**Mus musculus Arhgef10l Rho guanine nucleotide exchange factor 10-like protein [A2AWP8]**

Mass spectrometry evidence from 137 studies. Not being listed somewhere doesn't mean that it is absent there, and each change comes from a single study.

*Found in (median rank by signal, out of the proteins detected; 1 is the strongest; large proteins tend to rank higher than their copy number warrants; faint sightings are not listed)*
mast cells | rank 1100 of 6600 (1 study)
cortical thymic epithelial cells | rank 1000 of 2900 (1 study)
bone marrow inflammatory monocytes | rank 1500 of 6700 (1 study)
colon epithelial cells | rank 1600 of 6800 (3 studies, 1400 to 2300)
preosteoclasts | rank 1800 of 5600 (1 study)
submandibular gland | rank 1500 of 3900 (1 study)
blood myeloid cells | rank 2000 of 6000 (1 study)
colon epithelium (Mus musculus with Citrobacter rodentium) | rank 2000 of 6300 (1 study)
E0771 cells | rank 2000 of 6000 (1 study)
colon (Mus musculus with Citrobacter rodentium) | rank 1800 of 4700 (1 study)
Y1 cells | rank 1700 of 3400 (1 study)
LM3 cells | rank 2200 of 5800 (1 study)
bone marrow monocytes | rank 1900 of 4100 (1 study)
C2C12 cells | rank 2600 of 7200 (1 study)
sublingual gland | rank 2000 of 3900 (1 study)
glomeruli | rank 3200 of 9700 (1 study)
distal colon | rank 2500 of 6000 (1 study)
paw skin | rank 2700 of 6900 (2 studies)
Hoxb8-derived macrophages | rank 2100 of 4300 (1 study)
heart left ventricle | rank 2400 of 5100 (1 study)
bone marrow-derived macrophages | rank 2600 of 6300 (6 studies, 1200 to 3300)
RAW264.7 cells | rank 2600 of 5700 (2 studies, 2400 to 2800)
saliva | rank 1800 of 2700 (1 study)
pancreas | rank 2900 of 7000 (3 studies, 770 to 3100)
retina | rank 3000 of 6500 (4 studies, 2500 to 3800)
microglia | rank 3000 of 6700 (2 studies, 1200 to 4800)
BV-2 cells | rank 2900 of 6200 (3 studies, 2500 to 4600)
muscle stem cells | rank 3100 of 6900 (1 study)
AML cells | rank 2800 of 5600 (1 study)
cardiomyocytes | rank 2900 of 5800 (2 studies, 2800 to 3100)
J774A.1 cells | rank 3000 of 5900 (1 study)
colon | rank 3700 of 8800 (3 studies, 2200 to 4700)
immortalized macrophages | rank 2800 of 4900 (1 study)
spinal cord macrophages | rank 3700 of 8400 (1 study)
proximal colon | rank 3100 of 5900 (1 study)
thoracic aorta | rank 3600 of 7900 (1 study)
ileum | rank 3200 of 6100 (1 study)
AML12 cells | rank 3100 of 5600 (2 studies, 2200 to 3900)
Paneth cells (Mus musculus with Salmonella enterica) | rank 2800 of 4600 (1 study)
cerebral cortex | rank 3800 of 8600 (1 study)
B16-F10 cells | rank 3600 of 7400 (1 study)
peritoneal macrophages | rank 3400 of 6800 (1 study)
liver | rank 3200 of 5900 (32 studies, middle half 2700 to 4000)
Paneth cells | rank 2800 of 4600 (1 study)
BMA3.1A7 cells | rank 3200 of 5500 (1 study)
Hepa 1-6 cells | rank 3400 of 6100 (2 studies, 2600 to 4100)
intestinal epithelial cells | rank 3800 of 7300 (1 study)
soleus muscle | rank 3200 of 5000 (2 studies, 3000 to 3400)
IMG microglial cells | rank 4000 of 7700 (2 studies, 3500 to 4500)
quadriceps muscle | rank 3100 of 4700 (2 studies, 2600 to 3600)
skeletal muscle | rank 3700 of 6200 (2 studies, 2100 to 5400)
hepatoma cells | rank 4400 of 8600 (1 study)
NSC-34 cells | rank 3800 of 6300 (1 study)
heart | rank 3400 of 4900 (7 studies, 1100 to 5000)
immortalized bone marrow-derived macrophages | rank 3500 of 5100 (3 studies, 2600 to 3500)
ML-1 cells | rank 4100 of 7000 (1 study)
N9 microglia | rank 3900 of 6300 (1 study)
CD8+ T cells | rank 4400 of 7700 (2 studies, 4100 to 4600)
kidney glomerulus | rank 4700 of 8800 (1 study)
large intestine | rank 4400 of 7300 (1 study)
gonadal white adipocytes | rank 4500 of 7600 (1 study)
small cell lung cancer cells | rank 4000 of 5700 (1 study)
forebrain | rank 4600 of 7600 (1 study)
thymus | rank 4700 of 7900 (2 studies, 4300 to 5200)
spinal cord | rank 4400 of 6900 (1 study)
hypothalamus | rank 4400 of 6300 (1 study)
cultured microglia | rank 4600 of 7000 (1 study)
kidney | rank 4600 of 7100 (4 studies, 3300 to 5200)
striatum | rank 5200 of 8800 (1 study)
brain | rank 5000 of 8100 (6 studies, 4200 to 5600)
embryo head | rank 4800 of 7400 (1 study)
cortical astrocytes | rank 4600 of 6500 (1 study)
hippocampus | rank 4900 of 7300 (2 studies, 4800 to 4900)
thalamus | rank 5700 of 8800 (1 study)
cortical neurons | rank 5900 of 8600 (1 study)
primary neurons | rank 6400 of 9200 (1 study)

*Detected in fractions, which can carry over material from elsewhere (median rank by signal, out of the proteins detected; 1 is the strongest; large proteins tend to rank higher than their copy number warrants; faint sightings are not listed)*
RAW264.7 cells, phagosomes | rank 360 of 2800 (1 study)

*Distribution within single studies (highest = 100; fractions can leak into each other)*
paw skin 100, sciatic nerve 41, dorsal root ganglion 30, dorsal spinal cord 20
fractions of 4T1 cells: large extracellular vesicles 100, blebbisomes 58, 2800 g pellet 44, small extracellular vesicles 42, down to motile vesicles 36

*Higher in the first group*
GATA-2 -77 enhancer mutant vs wild type — FACS-sorted blood progenitor cells from mice — 1.6-fold (n=3)
epithelial Dhps deletion vs floxed control, both infected with Citrobacter rodentium — isolated colonic epithelial cells of mice — 3.2-fold (n=3)
Alpk3 W1538X mutant (control AAV9) vs wild type — hearts of adult C57BL/6J mice — 1.5-fold (n=5)
wild-type Citrobacter rodentium infection vs uninfected — intestinal epithelial cells isolated from the colon of mice — 1.4-fold (n=2)
IgE, IL-4 and IL-33 vs untreated — cultured primary mouse mast cells — 1.5-fold (n=4)
imiquimod with vehicle gel vs vehicle gel only — back skin of adult mice — 1.9-fold (n=6)
high-fat diet vs control diet — subcutaneous white adipose tissue of adult male C57BL/6 mice — 8.6-fold (n=6)

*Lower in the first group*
24 h of epiblast-like cell induction vs untreated — mouse embryonic stem cells (E14TG2a) differentiated towards epiblast-like cells — 2.9-fold (n=4)
72 h of epiblast-like cell induction vs untreated — mouse embryonic stem cells (E14TG2a) differentiated towards epiblast-like cells — 2.9-fold (n=4)
6-AN/Cys@ZIF-8 (24 h) vs untreated — mouse Hepa1-6 hepatoma cells — 1.5-fold (n=4)
LPS (6 h) vs untreated — immortalized mouse macrophages (wild type) — 1.8-fold (n=3)
LPS (6 h) vs untreated, in MARCKS knockout cells — immortalized mouse macrophages with CRISPR MARCKS knockout — 1.9-fold (n=3)
LPS (24 h) vs untreated, in MARCKS knockout cells — immortalized mouse macrophages with CRISPR MARCKS knockout — 2.9-fold (n=3)
differentiated enterocyte-like state (Wnt inhibition with IWP-2) vs crypt-like state (Wnt stimulation with CHIR99021) — mini-gut organoids grown from mouse Lgr5+ intestinal stem cells in Matrigel — quantified only in crypt-like (n=3)
differentiated (Wnt inhibition, IWP-2) vs crypt-like (Wnt stimulation, CHIR99021) — mini-gut organoids grown in Matrigel from mouse Lgr5+ intestinal stem cells — quantified only in Crypt-like (n=3)
Neisseria OMVs (50 µg/mL, 24 h) vs PBS — mouse macrophages in culture — 1.6-fold (n=3)
IFN-γ activation vs resting — phagosomes isolated from RAW264.7 mouse macrophages — 2.2-fold (n=3)
zygotene vs leptotene spermatocytes — sorted male germ cells from mouse testis — quantified only in Leptotene (n=3)

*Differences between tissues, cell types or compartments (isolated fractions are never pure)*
MoVes vs large EVs — extracellular vesicles from mouse 4T1 breast cancer cells — 3.2-fold lower (n=3)
cTECs vs mTECs — Mus musculus — 1.4-fold higher (n=3)
kidney vs liver, ZT4 — Mus musculus nuclear extract — 1.7-fold lower (n=3)
kidney vs liver, ZT7 — Mus musculus nuclear extract — 2.2-fold lower (n=3)
lung vs liver, ZT7 — Mus musculus nuclear extract — 2.8-fold lower (n=3)
podocytes vs endothelial cells — Mus musculus — quantified only in podocyte (n=5)

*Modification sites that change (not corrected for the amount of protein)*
S279 phosphorylation (A2AWP8): Fgfr2 lacking exon 18 overexpression vs GFP — mouse NMuMG mammary epithelial cells stably expressing the indicated construct — quantified only in GFP control (n=4)
S279 phosphorylation (A2AWP8): Fgfr2 lacking exon 18 vs full-length Fgfr2 — mouse NMuMG mammary epithelial cells stably expressing the indicated construct — quantified only in Fgfr2-FL (n=4)
Y152 phosphotyrosine (A2AWP8): Fgfr2 lacking exon 18 vs full-length Fgfr2 — mouse NMuMG mammary epithelial cells stably expressing the indicated construct — 3.2-fold lower (n=3)